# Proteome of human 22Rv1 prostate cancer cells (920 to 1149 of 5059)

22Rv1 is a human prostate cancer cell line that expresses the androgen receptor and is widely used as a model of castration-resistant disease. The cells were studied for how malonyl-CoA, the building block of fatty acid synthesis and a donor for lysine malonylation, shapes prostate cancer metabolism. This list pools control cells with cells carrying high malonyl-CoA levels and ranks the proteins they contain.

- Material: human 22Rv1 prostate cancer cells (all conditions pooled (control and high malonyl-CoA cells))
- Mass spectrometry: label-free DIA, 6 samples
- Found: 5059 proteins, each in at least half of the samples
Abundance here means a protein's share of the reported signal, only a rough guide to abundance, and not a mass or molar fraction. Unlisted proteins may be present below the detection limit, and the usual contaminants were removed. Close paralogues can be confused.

gene	protein	amount (%)
POLR2B	DNA-directed RNA polymerase II subunit RPB2	0.02
FAM98B	Protein FAM98B	0.02
DYNC1I2	Cytoplasmic dynein 1 intermediate chain 2	0.02
S100A13	Protein S100-A13	0.02
PRDX3	Thioredoxin-dependent peroxide reductase, mitochondrial	0.02
RPL13A	Large ribosomal subunit protein uL13	0.02
DBI	Acyl-CoA-binding protein	0.02
RFC3	Replication factor C subunit 3	0.02
HACD3	Very-long-chain (3R)-3-hydroxyacyl-CoA dehydratase 3	0.02
PACSIN3	Protein kinase C and casein kinase substrate in neurons protein 3	0.02
CRYZ	Quinone oxidoreductase	0.02
FARSB	Phenylalanine--tRNA ligase beta subunit	0.02
API5	Apoptosis inhibitor 5	0.02
P4HA1	Prolyl 4-hydroxylase subunit alpha-1	0.02
SART1	U4/U6.U5 tri-snRNP-associated protein 1	0.02
NAA15	N-alpha-acetyltransferase 15, NatA auxiliary subunit	0.02
EDC4	Enhancer of mRNA-decapping protein 4	0.02
PYGB	Glycogen phosphorylase, brain form	0.02
NDUFS1	NADH-ubiquinone oxidoreductase 75 kDa subunit, mitochondrial	0.02
JPT1	Jupiter microtubule associated homolog 1	0.02
RRP1B	Ribosomal RNA processing protein 1 homolog B	0.02
SUCLG1	Succinate--CoA ligase [ADP/GDP-forming] subunit alpha, mitochondrial	0.02
GAA	Lysosomal alpha-glucosidase	0.02
CAPG	Macrophage-capping protein	0.02
RANGAP1	Ran GTPase-activating protein 1	0.02
NDUFAB1	Acyl carrier protein, mitochondrial	0.02
BANF1	Barrier-to-autointegration factor	0.019
TSR1	Pre-rRNA-processing protein TSR1 homolog	0.019
VWA5A	von Willebrand factor A domain-containing protein 5A	0.019
SEC13	Protein SEC13 homolog	0.019
COPE	Coatomer subunit epsilon	0.019
AGRN	Agrin	0.019
XPOT	Exportin-T	0.019
UQCRH	Cytochrome b-c1 complex subunit 6, mitochondrial	0.019
TNKS1BP1	182 kDa tankyrase-1-binding protein	0.019
SLC43A3	Equilibrative nucleobase transporter 1	0.019
PELP1	Proline-, glutamic acid- and leucine-rich protein 1	0.019
PSPC1	Paraspeckle component 1	0.019
RAB1A	Ras-related protein Rab-1A	0.019
SFXN3	Sideroflexin-3	0.019
CAPN2	Calpain-2 catalytic subunit	0.019
GOLGA2	Golgin subfamily A member 2	0.019
SLC25A24	Mitochondrial adenyl nucleotide antiporter SLC25A24	0.019
PSMA4	Proteasome subunit alpha type-4	0.019
DDX42	ATP-dependent RNA helicase DDX42	0.019
FAF2	FAS-associated factor 2	0.019
COPS4	COP9 signalosome complex subunit 4	0.019
IRF2BP2	Interferon regulatory factor 2-binding protein 2	0.019
ATP5IF1	ATPase inhibitor, mitochondrial	0.019
RNF213	E3 ubiquitin-protein ligase RNF213	0.019
PRKAR2A	cAMP-dependent protein kinase type II-alpha regulatory subunit	0.019
BAG2	BAG family molecular chaperone regulator 2	0.019
TP53BP1	TP53-binding protein 1	0.019
COMT	Catechol O-methyltransferase	0.019
PSMD4	26S proteasome non-ATPase regulatory subunit 4	0.019
COX6B1	Cytochrome c oxidase subunit 6B1	0.019
XPO7	Exportin-7	0.019
STOM	Stomatin	0.019
CSTB	Cystatin-B	0.019
CAVIN1	Caveolae-associated protein 1	0.019
GAPVD1	GTPase-activating protein and VPS9 domain-containing protein 1	0.019
TANC1	Protein TANC1	0.018
SRP68	Signal recognition particle subunit SRP68	0.018
TRIP13	Pachytene checkpoint protein 2 homolog	0.018
LAMP2	Lysosome-associated membrane glycoprotein 2	0.018
FERMT2	Fermitin family homolog 2	0.018
IGF2BP3	Insulin-like growth factor 2 mRNA-binding protein 3	0.018
HMGA1	High mobility group protein HMG-I/HMG-Y	0.018
NUP88	Nuclear pore complex protein Nup88	0.018
GATD3	Glutamine amidotransferase-like class 1 domain-containing protein 3, mitochondrial	0.018
BCAS2	Pre-mRNA-splicing factor SPF27	0.018
PABPN1	Polyadenylate-binding protein 2	0.018
LASP1	LIM and SH3 domain protein 1	0.018
MAN2A1	Alpha-mannosidase 2	0.018
PYGL	Glycogen phosphorylase, liver form	0.018
DHTKD1	2-oxoadipate dehydrogenase complex component E1	0.018
TSFM	Elongation factor Ts, mitochondrial	0.018
SF3A2	Splicing factor 3A subunit 2	0.018
HK2	Hexokinase-2	0.018
SOD1	Superoxide dismutase [Cu-Zn]	0.018
XRN2	5'-3' exoribonuclease 2	0.018
MT-CO2	Cytochrome c oxidase subunit 2	0.018
CTNND1	Catenin delta-1	0.018
AHCYL1	S-adenosylhomocysteine hydrolase-like protein 1	0.018
SNRPF	Small nuclear ribonucleoprotein F	0.018
ADNP	Activity-dependent neuroprotector homeobox protein	0.018
PLRG1	Pleiotropic regulator 1	0.018
UAP1	UDP-N-acetylhexosamine pyrophosphorylase	0.018
RAC1/RAC2	Ras-related C3 botulinum toxin substrate 1	0.018
DHCR7	7-dehydrocholesterol reductase	0.018
ILKAP	Integrin-linked kinase-associated serine/threonine phosphatase 2C	0.018
DDX24	ATP-dependent RNA helicase DDX24	0.018
S100A6	Protein S100-A6	0.018
EIF3K	Eukaryotic translation initiation factor 3 subunit K	0.018
PRRC2C	Protein PRRC2C	0.018
TOP2B	DNA topoisomerase 2-beta	0.018
CPSF7	Cleavage and polyadenylation specificity factor subunit 7	0.018
SLC25A13	Electrogenic aspartate/glutamate antiporter SLC25A13, mitochondrial	0.018
ELAC2	Zinc phosphodiesterase ELAC protein 2	0.018
MCU	Calcium uniporter protein, mitochondrial	0.018
DNAJA1	DnaJ homolog subfamily A member 1	0.018
PGM1	Phosphoglucomutase-1	0.018
PGRMC1	Membrane-associated progesterone receptor component 1	0.018
SORD	Sorbitol dehydrogenase	0.018
NSDHL	Sterol-4-alpha-carboxylate 3-dehydrogenase, decarboxylating	0.017
BOD1L1	Biorientation of chromosomes in cell division protein 1-like 1	0.017
CKAP5	Cytoskeleton-associated protein 5	0.017
TCEA1	Transcription elongation factor A protein 1	0.017
EIF1AX/EIF1AY	Eukaryotic translation initiation factor 1A, X-chromosomal	0.017
HLA-A	HLA class I histocompatibility antigen, A alpha chain	0.017
TSN	Translin	0.017
UBR5	E3 ubiquitin-protein ligase UBR5	0.017
COX5A	Cytochrome c oxidase subunit 5A, mitochondrial	0.017
ILVBL	2-hydroxyacyl-CoA lyase 2	0.017
MAT2B	Methionine adenosyltransferase 2 subunit beta	0.017
POLD1	DNA polymerase delta catalytic subunit	0.017
RAB11A	Ras-related protein Rab-11A	0.017
NDUFS3	NADH dehydrogenase [ubiquinone] iron-sulfur protein 3, mitochondrial	0.017
PGM2	Phosphopentomutase	0.017
APMAP	Adipocyte plasma membrane-associated protein	0.017
PNN	Pinin	0.017
PABPC4	Polyadenylate-binding protein 4	0.017
NSF	Vesicle-fusing ATPase	0.017
CHERP	Calcium homeostasis endoplasmic reticulum protein	0.017
EIF3G	Eukaryotic translation initiation factor 3 subunit G	0.017
RNPEP	Aminopeptidase B	0.017
DYNLL1	Dynein light chain 1, cytoplasmic	0.017
TIMM50	Mitochondrial import inner membrane translocase subunit TIM50	0.017
DNMT1	DNA (cytosine-5)-methyltransferase 1	0.017
SNRPA1	U2 small nuclear ribonucleoprotein A'	0.017
FKBP3	Peptidyl-prolyl cis-trans isomerase FKBP3	0.017
NDUFA8	NADH dehydrogenase [ubiquinone] 1 alpha subcomplex subunit 8	0.017
PDAP1	28 kDa heat- and acid-stable phosphoprotein	0.017
NAP1L4	Nucleosome assembly protein 1-like 4	0.017
TOR1AIP1	Torsin-1A-interacting protein 1	0.017
COPS2	COP9 signalosome complex subunit 2	0.017
EDF1	Endothelial differentiation-related factor 1	0.017
CLINT1	Clathrin interactor 1	0.017
SRPK1	SRSF protein kinase 1	0.017
IGF2R	Cation-independent mannose-6-phosphate receptor	0.017
ABCD3	ATP-binding cassette sub-family D member 3	0.017
MTPN	Myotrophin	0.017
ALPI	Intestinal-type alkaline phosphatase	0.017
RPS6KA1	Ribosomal protein S6 kinase alpha-1	0.017
PES1	Pescadillo homolog	0.017
SNRPG/SNRPGP15	Small nuclear ribonucleoprotein G	0.017
AHCTF1	Protein ELYS	0.017
CNOT1	CCR4-NOT transcription complex subunit 1	0.017
LUC7L3	Luc7-like protein 3	0.017
DNM2	Dynamin-2	0.017
APEH	Acylamino-acid-releasing enzyme	0.017
MGST3	Glutathione S-transferase 3, mitochondrial	0.017
TBCA	Tubulin-specific chaperone A	0.017
BAG6	Large proline-rich protein BAG6	0.016
ITGB4	Integrin beta-4	0.016
MOGS	Mannosyl-oligosaccharide glucosidase	0.016
POLR2A	DNA-directed RNA polymerase II subunit RPB1	0.016
EXOSC10	Exosome complex component 10	0.016
ALDH9A1	4-trimethylaminobutyraldehyde dehydrogenase	0.016
PYCR2	Pyrroline-5-carboxylate reductase 2	0.016
MYO1E	Unconventional myosin-Ie	0.016
TRIM29	Tripartite motif-containing protein 29	0.016
ECPAS	Proteasome adapter and scaffold protein ECM29	0.016
BCAT2	Branched-chain-amino-acid aminotransferase, mitochondrial	0.016
TBL1XR1	F-box-like/WD repeat-containing protein TBL1XR1	0.016
DDB2	DNA damage-binding protein 2	0.016
CSTF1	Cleavage stimulation factor subunit 1	0.016
UBXN1	UBX domain-containing protein 1	0.016
MRPS22	Small ribosomal subunit protein mS22	0.016
RAD50	DNA repair protein RAD50	0.016
TMOD3	Tropomodulin-3	0.016
OLA1	Obg-like ATPase 1	0.016
TBRG4	FAST kinase domain-containing protein 4	0.016
ACTL6A	Actin-like protein 6A	0.016
RTRAF	RNA transcription, translation and transport factor protein	0.016
DOCK4/DOCK3	Dedicator of cytokinesis protein 4	0.016
MYL12B/MYL12A	Myosin regulatory light chain 12B	0.016
METAP1	Methionine aminopeptidase 1	0.016
DLAT	Dihydrolipoyllysine-residue acetyltransferase component of pyruvate dehydrogenase complex, mitochondrial	0.016
VAPB	Vesicle-associated membrane protein-associated protein B/C	0.016
WDR12	Ribosome biogenesis protein WDR12	0.016
SLTM	SAFB-like transcription modulator	0.016
SWAP70	Switch-associated protein 70	0.016
SPTBN2	Spectrin beta chain, non-erythrocytic 2	0.016
HTATIP2	Protein HTATIP2	0.016
NHERF1	Na(+)/H(+) exchange regulatory cofactor NHE-RF1	0.016
TTLL12	Tubulin--tyrosine ligase-like protein 12	0.016
AGL	Glycogen debranching enzyme	0.016
OGFR	Opioid growth factor receptor	0.016
GNG12	Guanine nucleotide-binding protein G(I)/G(S)/G(O) subunit gamma-12	0.016
POLRMT	DNA-directed RNA polymerase, mitochondrial	0.016
AQR	RNA helicase aquarius	0.016
BMS1	Ribosome biogenesis protein BMS1 homolog	0.016
SF3B5	Splicing factor 3B subunit 5	0.016
NMT1	Glycylpeptide N-tetradecanoyltransferase 1	0.016
UTP20	Small subunit processome component 20 homolog	0.016
PPT1	Palmitoyl-protein thioesterase 1	0.016
LMNB2	Lamin-B2	0.016
ZRANB2	Zinc finger Ran-binding domain-containing protein 2	0.016
DNAJC13	DnaJ homolog subfamily C member 13	0.016
NUP85	Nuclear pore complex protein Nup85	0.016
COX6C	Cytochrome c oxidase subunit 6C	0.016
CTSZ	Cathepsin Z	0.016
PTGES2	Prostaglandin E synthase 2	0.016
SRP72	Signal recognition particle subunit SRP72	0.016
TPD52	Tumor protein D52	0.016
FARSA	Phenylalanine--tRNA ligase alpha subunit	0.016
BTF3	Transcription factor BTF3	0.016
SCP2	Sterol carrier protein 2	0.016
HNRNPLL	Heterogeneous nuclear ribonucleoprotein L-like	0.016
SEH1L	Nucleoporin SEH1	0.016
FAM50A	Protein FAM50A	0.015
DECR1	2,4-dienoyl-CoA reductase [(3E)-enoyl-CoA-producing], mitochondrial	0.015
GALNT1	Polypeptide N-acetylgalactosaminyltransferase 1	0.015
PUS7	Pseudouridylate synthase 7 homolog	0.015
RPLP1	Large ribosomal subunit protein P1	0.015
RAI14	Ankycorbin	0.015
TIAL1	Nucleolysin TIAR	0.015
PON2	Serum paraoxonase/arylesterase 2	0.015
MRPL37	Large ribosomal subunit protein mL37	0.015
GSN	Gelsolin	0.015
PTGR1	Prostaglandin reductase 1	0.015
SRSF10	Serine/arginine-rich splicing factor 10	0.015
AFG3L2	Mitochondrial inner membrane m-AAA protease component AFG3L2	0.015
NCAPG2	Condensin-2 complex subunit G2	0.015
TNPO3	Transportin-3	0.015
DHX36	ATP-dependent DNA/RNA helicase DHX36	0.015
DNAJA2	DnaJ homolog subfamily A member 2	0.015
ABHD10	Palmitoyl-protein thioesterase ABHD10, mitochondrial	0.015
RBM3	RNA-binding protein 3	0.015